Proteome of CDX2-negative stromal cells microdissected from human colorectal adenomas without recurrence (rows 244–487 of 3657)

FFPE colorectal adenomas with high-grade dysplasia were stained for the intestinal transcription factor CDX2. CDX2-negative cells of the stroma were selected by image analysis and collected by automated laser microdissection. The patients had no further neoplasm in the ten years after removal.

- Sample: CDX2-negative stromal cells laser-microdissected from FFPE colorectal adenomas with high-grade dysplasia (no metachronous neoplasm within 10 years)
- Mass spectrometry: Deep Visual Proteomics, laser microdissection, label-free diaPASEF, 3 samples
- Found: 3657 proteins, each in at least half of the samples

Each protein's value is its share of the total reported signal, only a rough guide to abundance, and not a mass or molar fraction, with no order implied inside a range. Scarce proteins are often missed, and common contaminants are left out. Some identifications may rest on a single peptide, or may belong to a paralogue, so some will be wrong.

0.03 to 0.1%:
A2M [P01023]; ACAA2 [P42765]; ACADM [P11310]; ACADVL [P49748]; ACBD5 [B7Z2R7]; ACO2 [Q99798]; ACTA1 [P68133]; ACTR3 [P61158]; AGAP2 [Q99490].
AHCY [P23526]; AHNAK [Q09666]; AK2 [P54819]; AKR1A1 [P14550]; ALDH2 [P05091]; ALDH9A1 [P49189]; AMOT [Q4VCS5]; ANP32A [P39687]; ANXA11 [P50995].
ANXA3 [P12429]; ANXA4 [P09525]; AOC3 [Q16853]; API5 [Q9BZZ5]; APOA1 [P02647]; APOA4 [P06727]; ARF4 [P18085]; ARHGDIA [J3KRE2]; ARPC5 [O15511].
ATP2A2 [P16615]; ATP2A3 [Q93084]; ATP5MF-PTCD1 [G3V325]; BAHD1 [Q8TBE0]; BSG [P35613]; C3 [P01024]; CALD1 [Q05682]; CANX [P27824]; CAPZB [P47756].
CAT [P04040]; CBR1 [P16152]; CCAR2 [Q8N163]; CCT2 [P78371]; CCT3 [P49368]; CCT4 [P50991]; CCT5 [P48643]; CCT6A [P40227]; CCT8 [P50990].
CDH17 [Q12864]; CEACAM5 [P06731]; CKAP4 [Q07065]; CKMT1A [P12532]; CLC [Q05315]; CLTC [Q00610]; CNDP2 [Q96KP4]; CNN1 [P51911]; CNN2 [B4DUT8].
COL1A2 [P08123]; COL3A1 [P02461]; COL4A2 [P08572]; COPA [P53621]; COPB2 [P35606]; COTL1 [Q14019]; COX5A [P20674]; CYB5R3 [P00387]; CYFIP1 [Q7L576].
DDAH1 [O94760]; DDN [O94850]; DECR1 [Q16698]; DHX9 [Q08211]; DSP [P15924]; EIF3J [O75822]; EIF4A1 [P60842]; EIF4A3 [P38919]; EIF6 [P56537].
ELAVL1 [Q15717]; EMILIN1 [Q9Y6C2]; ENO3 [P13929]; EPPK1 [P58107]; ETFB [P38117]; ETHE1 [O95571]; EZR [P15311]; FBLL1 [A6NHQ2]; FBLN5 [Q9UBX5].
FKBP2 [P26885]; FN1 [P02751]; FUBP1 [Q96AE4]; FUBP3 [Q96I24]; GDI2 [P50395]; GIMAP4 [Q9NUV9]; GLO1 [Q04760]; GLOD4 [F6TLX2]; GNB4 [Q9HAV0].
GOT2 [P00505]; GPAM [Q9HCL2]; GSTP1 [P09211]; HADH [Q16836]; HADHB [P55084]; HDLBP [A0A024R4E5]; HK1 [P19367]; HLA-A [P04439]; HMGCS2 [P54868].
HNRNPA3 [P51991]; HNRNPF [P52597]; HPX [P02790]; HSD17B10 [Q99714]; HSD17B4 [P51659]; HSPA2 [P54652]; HSPB1 [P04792]; HSPG2 [P98160]; HYOU1 [Q9Y4L1].
IGHM [P01871]; IGLC2 [P0DOY2]; IGLL5 [B9A064]; KHSRP [Q92945]; KPNB1 [Q14974]; KRT20 [P35900]; KRT7 [P08729]; LAMP2 [P13473]; LBR [Q14739].
LEFTY2 [O00292]; LGALS3 [P17931]; LMAN1 [P49257]; LMAN2 [Q12907]; LUM [P51884]; LYPLA1 [O75608]; MACROH2A1 [O75367]; MAGT1 [Q9H0U3]; MAPRE1 [Q15691].
MIF [P14174]; MPO [P05164]; MYH11 [P35749]; MYL12A [J3QRS3]; NACA [E9PAV3]; NAGK [Q9UJ70]; NAP1L4 [Q99733]; NHERF1 [O14745]; NME1 [P15531].
NOP56 [O00567]; ORM1 [P02763]; PA2G4 [Q9UQ80]; PALM2AKAP2 [Q9Y2D5]; PARK7 [Q99497]; PARP1 [P09874]; PCBP1 [Q15365]; PDCD4 [Q53EL6]; PGAM1 [P18669].
PGD [P52209]; PGLS [O95336]; PGM2 [Q96G03]; PHF12 [Q96QT6]; PIGR [P01833]; PLS3 [P13797]; PMS1 [P54277]; PRDX2 [P32119]; PRKDC [P78527].
PSMA1 [P25786]; PSMA5 [P28066]; PSMA7 [O14818]; PSMB1 [P20618]; PSMB2 [P49721]; PSMB4 [P28070]; PSMD11 [O00231]; PYGM [P11217]; RAB10 [P61026].
RAB11B [Q15907]; RAB25 [P57735]; RAB3D [O95716]; RAD23B [P54727]; RAP1A [P62834]; RARS2 [Q5T160]; RBMX [P38159]; RPL12 [P30050]; RPL22 [K7ERI7].
RPL27 [P61353]; RPL35A [P18077]; RPL4 [P36578]; RPL7 [P18124]; RPLP0 [P05388]; RPLP2 [P05387]; RPN1 [P04843]; RPN2 [P04844]; RPS11 [P62280].
RPS13 [P62277]; RPS16 [P62249]; RPS19 [P39019]; RPS26 [P62854]; RPS3A [P61247]; RPS5 [P46782]; RPS8 [P62241]; RRBP1 [Q9P2E9]; S100A10 [P60903].
S100A9 [P06702]; SARNP [F8VZQ9]; SELENBP1 [Q13228]; SERPINA3 [G3V3A0]; SERPINB1 [P30740]; SERPINB6 [P35237]; SERPINC1 [P01008]; SET [Q01105]; SFPQ [P23246].
SH3BGRL3 [Q9H299]; SHMT2 [P34897]; SLC23A2 [Q9UGH3]; SLC25A5 [P05141]; SNRPD2 [P62316]; SNRPD3 [P62318]; SOD2 [P04179]; SPCS3 [P61009]; SPEN [Q96T58].
SPTAN1 [A0A0D9SGF6]; SPTBN1 [A0A087WUZ3]; SQOR [Q9Y6N5]; SRSF7 [Q16629]; SSR1 [P43307]; STOM [P27105]; SURF4 [O15260]; TAGLN [Q01995]; TAPBP [O15533].
TBL3 [Q12788]; TFRC [P02786]; TGM2 [P21980]; TLN1 [Q9Y490]; TMED9 [Q9BVK6]; TMEM109 [Q9BVC6]; TMSB4X [P62328]; TRAP1 [Q12931]; TRIM28 [Q13263].
TUBB2A [Q13885]; TYMP [P19971]; UACA [Q9BZF9]; UBA1 [P22314]; UBE2V2 [Q15819]; UQCRC1 [P31930]; UQCRFS1 [P47985]; VARS1 [P26640]; VASP [P50552].
VCP [C9IZA5]; VDAC1 [P21796]; VPS35 [Q96QK1]; VPS37B [Q9H9H4]; WDR33 [Q9C0J8]; XRCC6 [P12956]; YWHAB [P31946]; YWHAG [P61981]; YWHAH [Q04917].
ZYX [Q15942].